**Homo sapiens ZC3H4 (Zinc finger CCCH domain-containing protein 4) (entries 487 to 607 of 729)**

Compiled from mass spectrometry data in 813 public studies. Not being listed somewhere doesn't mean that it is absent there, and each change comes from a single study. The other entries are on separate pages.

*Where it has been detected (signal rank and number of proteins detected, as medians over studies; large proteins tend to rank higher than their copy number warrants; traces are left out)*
* aortic endothelial cells	rank 4700 of 8600 (1 study)
* lung endothelial cells	rank 4600 of 8500 (1 study)
* iPSC-derived myoblasts	rank 3800 of 5700 (1 study)
* umbilical vein endothelial cells	rank 4100 of 6500 (1 study)
* DKFZ-BT66 cells	rank 3900 of 5700 (1 study)
* SaOS-2 cells	rank 4300 of 7000 (1 study)
* MDA-MB-231-LM2 cells	rank 3900 of 5600 (1 study)
* cardiac endothelial cells	rank 4800 of 8400 (1 study)
* cultured adipocytes	rank 4000 of 6000 (1 study)
* tumor pericytes	rank 3900 of 5600 (1 study)
* liver metastasis	rank 4400 of 7000 (1 study)
* exocrine pancreas	rank 4400 of 6700 (1 study)
* liver endothelial cells	rank 4900 of 8400 (1 study)
* blood outgrowth endothelial cells	rank 4900 of 8300 (1 study)
* microglia	rank 4600 of 7200 (1 study)
* SW1463 cells	rank 5000 of 8600 (1 study)
* placenta barrier model	rank 4600 of 7200 (1 study)
* PEO1 cells	rank 4300 of 6300 (1 study)
* kidney tubulointerstitium	rank 4500 of 6800 (1 study)
* osteoblasts	rank 4600 of 7100 (1 study)
* bone marrow mesenchymal stem cells	rank 4600 of 7100 (1 study)
* kidney	rank 4400 of 6400 (1 study)

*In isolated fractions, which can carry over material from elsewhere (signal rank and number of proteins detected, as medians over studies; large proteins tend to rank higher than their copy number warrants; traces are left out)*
* HEK293 cells, nucleoplasm	rank 310 of 3400 (1 study)
* MDS-L cells, nucleus	rank 320 of 2400 (1 study)
* Huh7 cells, cytoplasm	rank 690 of 5700 (1 study)
* iPSC-derived motor neurons, synaptosomes	rank 540 of 3300 (1 study)
* Jurkat cells, nucleus	rank 470 of 1900 (1 study)
* Huh7 cells, nucleus	rank 760 of 4200 (1 study)
* Man-13 embryonic stem cells, culture medium	rank 570 of 2300 (1 study)
* U2OS cells, microtubule-enriched residue	rank 680 of 2800 (1 study)
* fibroblasts, nucleus (Homo sapiens with Murine respirovirus)	rank 1100 of 6600 (1 study)
* fibroblasts, nucleus	rank 1100 of 6600 (1 study)
* HEK293F cells, nucleus	rank 1200 of 5100 (1 study)
* naive pluripotent stem cells, chromatin	rank 1300 of 5600 (1 study)
* colorectal cancer cell lines, culture medium	rank 1100 of 4100 (1 study)
* RPE1 cells, chromatin	rank 1200 of 4600 (1 study)

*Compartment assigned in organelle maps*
* nucleus	U2OS cells, NCI-H1568 cells, NCI-H1975 cells, NCI-H2009 cells, NCI-H727 cells, Flp-In 293 cells, THP-1 cells, CFBE41o- cells
* high-density nucleosol, including ribosome	HCC827 cells, MCF7 cells, NCI-H322 cells, U251 cells

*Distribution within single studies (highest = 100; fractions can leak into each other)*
* haematopoietic and lymphoid cancer cell lines 100, bone cancer cell lines 77, esophagus cancer cell lines 70, prostate cancer cell lines 63, down to thyroid cancer cells 29
* embryoid bodies 100, induced pluripotent stem cells 82, foreskin fibroblasts 52
* KG-1a cells 100, NB4 cells 85, MV4-11 cells 81, OCI-AML2 cells 78, down to HL-60 cells 26
* embryonic stem cells 100, 2102Ep cells 34, foreskin fibroblasts 8
* MIA PaCa-2 cells 100, SW1990 cells 83, HPAC cells 65, PANC-1 cells 44, down to Panc 10.05 cells 36
* ES-2 cells 100, KURAMOCHI cells 82, A2780 cells 82, NIH:OVCAR-3 cells 79, down to OVSAHO cells 42
* fractions of HEK293T cells: whole 100, microsomes 79, SEC61b-positive ER membrane vesicles 37

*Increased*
* human A549 cells with doxycycline-induced expression of a V5-tagged protein | interferon alpha (500 U/mL, 16 h) vs untreated, in eGFP-expressing cells | 1.7-fold (n=3)
* human BT-549 breast cancer cells vs human MCF-10A breast epithelial cells | BT-549 triple-negative breast cancer cells vs non-tumorigenic MCF-10A cells | 1.6-fold (n=9)
* esophageal biopsies from people | active eosinophilic esophagitis vs controls without active disease | 1.7-fold (n=15)
* human HCT116 cells | indisulam (24 h) vs DMSO | 1.5-fold (n=6)
* human HEK293 wild-type cells | hypoxia (1% O2, 1 week) vs normoxia (21% O2) | 1.6-fold (n=3)
* immature hepatocytes (day 16 of differentiation) derived from human embryonic stem cells | HNF4A DNA-binding domain deletion vs wild type, at day 16 | 2.2-fold (n=4)
* human HT-29 colorectal adenocarcinoma cells | 50 µM mitragynine (24 h) vs DMSO vehicle | 1.7-fold (n=5)
* human induced pluripotent stem cells 201B7 vs human dermal fibroblasts HDF1388 in culture | iPSC 201B7 vs parental dermal fibroblasts | 2.6-fold (n=3)
* human induced pluripotent stem cells differentiated into keratinocytes in culture | passage 0 vs day 17 of differentiation | 2.4-fold (n=5)
* liver tissue from patients with hepatocellular carcinoma | hepatocellular carcinoma tumor vs adjacent non-tumor tissue | 1.8-fold (n=124)
* surgically resected lung tissue from lung adenocarcinoma patients | lung adenocarcinoma vs matched adjacent normal lung | 3-fold (n=22)
* monocyte-derived myeloid cells from healthy human blood donors | CAF-induced MDSC vs immature dendritic cells | quantified only in CAF-induced MDSC (n=3)
* formalin-fixed paraffin-embedded pancreas tissue from people | pancreatic ductal adenocarcinoma vs normal | 1.8-fold (n=9)
* human RD-ES Ewing sarcoma cells with doxycycline-inducible EWSR1-FLI1 shRNA | doxycycline-induced EWSR1-FLI1 knockdown vs untreated | 1.5-fold (n=3)
* human SW620 colorectal cancer cells | oxaliplatin vs untreated, both with OGT knockdown | 2.8-fold (n=3)
* chromatin fraction of human U2OS cells | H2O2 (5 min) vs untreated | 1.5-fold (n=4)

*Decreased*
* human 22Rv1 prostate cancer cells vs human RWPE-1 benign prostate epithelial cells | 22Rv1 prostate cancer cells vs benign RWPE-1 cells, both in MEM | 2.3-fold (n=3)
* human A549 lung carcinoma cells (lysate) | actinomycin D + nutlin-3a vs untreated | 2.2-fold (n=3)
* primary B cells isolated from human peripheral blood and cultured | EBV infection (14 days) vs uninfected | 1.5-fold (n=3)
* primary B cells isolated from human peripheral blood and cultured | EBV infection (28 days) vs uninfected | 1.3-fold (n=3)
* colon mucosa from surgical resections of humans | inflamed Crohn's disease vs non-IBD control | 1.6-fold (n=8)
* 10-week cortical organoids differentiated from human induced pluripotent stem cells vs human induced pluripotent stem cells (UCLiOO017-A-1 line) | cortical organoids (IDMA medium) vs undifferentiated iPSCs | 1.6-fold (n=3)
* patient-derived GNS166 glioma stem cells cultured as adherent neural stem cell cultures | 5 µM FRB44 vs untreated | 1.9-fold (n=4)
* patient-derived GNS166 glioma stem cells cultured as adherent neural stem cell cultures | 5 µM FRB56 vs untreated | 1.7-fold (n=4)
* human HCCLM3 hepatocellular carcinoma cells | TGFB1 (10 ng/mL, 48 h) vs untreated | 1.7-fold (n=3)
* human HEK293T cells | NDUFB10 knockout vs wild type | 2.1-fold (n=3)
* human HEK293T cells | MG132 vs DMSO in complete medium | 1.9-fold (n=4)
* human HEK293T cells | MG132 vs DMSO in cysteine-free medium | 2-fold (n=4)
* human HMC3 microglial cells | narciclasine (24 h) vs DMSO | 1.9-fold (n=3)
* human HMC3 microglial cells | Torin2 (24 h) vs DMSO | 1.6-fold (n=3)
* human HT-1080 fibrosarcoma cells | miR-940 overexpression vs control pre-miR transfection | 1.6-fold (n=4)
* induced hepatocytes differentiated from human iPSCs in culture vs human induced pluripotent stem cells | induced hepatocytes vs iPSCs, both control | 2.2-fold (n=5)
* H9 human embryonic stem cells differentiating into induced neurons by NGN2 induction | day 1 vs day 0 of neuronal differentiation | 1.3-fold (n=2)
* H9 human embryonic stem cells differentiating into induced neurons by NGN2 induction | day 2 vs day 0 of neuronal differentiation | 1.3-fold (n=2)
* H9 human embryonic stem cells differentiating into induced neurons by NGN2 induction | day 8 vs day 0 of neuronal differentiation | 1.5-fold (n=2)
* H9 human embryonic stem cells differentiating into induced neurons by NGN2 induction | day 10 vs day 0 of neuronal differentiation | 1.5-fold (n=2); this study has 3 more such comparisons
* human iPSC-derived NGN2-induced glial-free excitatory neurons (igNeurons) differentiated from iPSCs | 9 days of differentiation vs undifferentiated iPSCs | 1.6-fold (n=3)
* human iPSC-derived NGN2-induced glial-free excitatory neurons (igNeurons) differentiated from iPSCs | day 40 neurons vs undifferentiated iPSCs | 4.1-fold (n=3)
* human iPSC-derived cells carrying doxycycline-inducible NGN2, cultured feeder-free | day 14 of neuronal induction vs undifferentiated iPSCs | 2.1-fold (n=3)
* human induced pluripotent stem cells differentiated into keratinocytes in culture | day 17 of differentiation vs day 0 | 3.1-fold (n=5)
* human KOLF2.1J iPSCs differentiated into neurons in culture | day 7 of neuronal differentiation vs undifferentiated iPSCs | 1.9-fold (n=5)
* human KOLF2.1J iPSCs differentiated into neurons in culture | day 10 of neuronal differentiation vs undifferentiated iPSCs | 1.8-fold (n=5)
* human KOLF2.1J iPSCs differentiated into neurons in culture | day 14 of neuronal differentiation vs undifferentiated iPSCs | 2.4-fold (n=5)
* human KOLF2.1J iPSCs differentiated into neurons in culture | day 21 of neuronal differentiation vs undifferentiated iPSCs | 2.4-fold (n=5)
* human KOLF2.1J iPSCs differentiated into neurons in culture | day 28 of neuronal differentiation vs undifferentiated iPSCs | 2.8-fold (n=5)
* human NGN3-inducible iPSC-derived neurons (NGN3m line) differentiated in culture | day 5 vs day 0 of doxycycline-induced NGN3 differentiation | 1.6-fold (n=3)
* human NGN3-inducible iPSC-derived neurons (NGN3m line) differentiated in culture | day 5 vs day 3 of doxycycline-induced NGN3 differentiation | 2-fold (n=3)
* human iPSC-derived (KOLF2.1J) neurons differentiated for 21 days | HSV-1 (MOI 0.1, 5 days) vs mock infection | 2-fold (n=3)
* human iPSC-derived (KOLF2.1J) neurons differentiated for 21 days | HSV-1 (MOI 1, 5 days) vs mock infection | 1.9-fold (n=3)
* human Ff-I01 iPSCs differentiated into hepatocyte-like cells in 2D culture | day 11 of differentiation vs day 0 iPSCs | 1.5-fold (n=3)
* human Ff-I01 iPSCs differentiated into hepatocyte-like cells in 2D culture | day 13 of differentiation vs day 0 iPSCs | 1.8-fold (n=3)
* human Ff-I01 iPSCs differentiated into hepatocyte-like cells in 2D culture | day 17 of differentiation vs day 0 iPSCs | 2.4-fold (n=2)
* human Ff-I01 iPSCs differentiated into hepatocyte-like cells in 2D culture | day 21 of differentiation vs day 0 iPSCs | 2.2-fold (n=3)
* human K562 chronic myeloid leukemia cells and their imatinib-resistant derivative ImR | imatinib-resistant ImR vs parental K562, both drug-free | 1.3-fold (n=4)
* human LNCaP prostate cancer cells vs human RWPE-1 benign prostate epithelial cells | LNCaP prostate cancer cells vs benign RWPE-1 cells, both in MEM | 1.7-fold (n=3)
* human MDA-MB-231 breast cancer cells | palbociclib (7 days) vs DMSO, in serum-containing medium | 2-fold (n=2)
* human MDA-MB-231 breast cancer cells | palbociclib (7 days) vs DMSO, serum-free medium for the last 24 h | 1.8-fold (n=3)
* human MDA-MB-435 cells | CPYPP (10 µM, 24 h) vs untreated | 1.6-fold (n=2)
* primary human myotubes differentiated in culture from skeletal muscle myoblasts in serum-free medium | IGF1 supplementation vs none, day 3 of differentiation | 1.7-fold (n=4)
* primary human myotubes differentiated in culture from skeletal muscle myoblasts in serum-free medium | day 10 vs day 1 of differentiation, with IGF1 | 1.5-fold (n=4)
* human OV231 ovarian cancer cells | wheldone (1 µM, 24 h) vs DMSO | 1.6-fold (n=3)
* human PC3 prostate cancer cells vs human RWPE-1 benign prostate epithelial cells | PC3 prostate cancer cells vs benign RWPE-1 cells, both in MEM | 2.1-fold (n=3)
* human ReNcell neural stem cells differentiated into neurons | day 18 vs day 0 of neuronal induction, 2D culture | 1.6-fold (n=2)
* human ReNcell neural stem cells differentiated into neurons | day 8 vs day 0 of neuronal induction, 3D culture | 1.7-fold (n=2)
* human ReNcell neural stem cells differentiated into neurons | day 18 vs day 0 of neuronal induction, 3D culture | 2.8-fold (n=2)
* human RPE1 cells arrested in G1 with palbociclib | palbociclib alone (enlarged) vs palbociclib plus Torin1 for 6 days | 1.5-fold (n=3)
* human RPE1 cells arrested in G1 with palbociclib | enlarged cells vs contact-inhibited cells, both in palbociclib for 6 days | 1.4-fold (n=3)
* human SH-SY5Y neuroblastoma cells | FT671 vs DMSO, undifferentiated | 1.5-fold (n=3)
* human SH-SY5Y neuroblastoma cells | retinoic acid in 10% FBS for 6 days vs undifferentiated | 1.7-fold (n=3)
* full-thickness skin biopsies from leg wounds of healthy older adults | 2 days after wounding vs 1 day after wounding | 1.3-fold (n=14)
* full-thickness skin biopsies from leg wounds of healthy older adults | 7 days after wounding vs 1 day after wounding | 1.3-fold (n=14)
* human SW1222 colorectal cancer cells | acidic pH 6.4 vs pH 7.4, both in hypoxia | 1.8-fold (n=3)
* undifferentiated human THP-1 monocytic cells | 20 nm ammonium gold nanoparticles (15 µg/mL, 24 h) vs untreated | 1.7-fold (n=3)
* human WI-38 fibroblast cells | aging vs control | 1.8-fold

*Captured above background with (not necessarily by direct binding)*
* streptavidin pull-downs of biotinylated proteins from human AD-293 cells transiently expressing BirA* fusions, grown with biotin | BirA*-TLK2 pull-down vs BirA* alone | 3.2-fold (n=9)
* immunoprecipitates from human chronic lymphocytic leukemia cells vs immunoprecipitates from human B-cell lysates | TCL1A antibody pull-down vs IgG isotype control | 3-fold (n=3)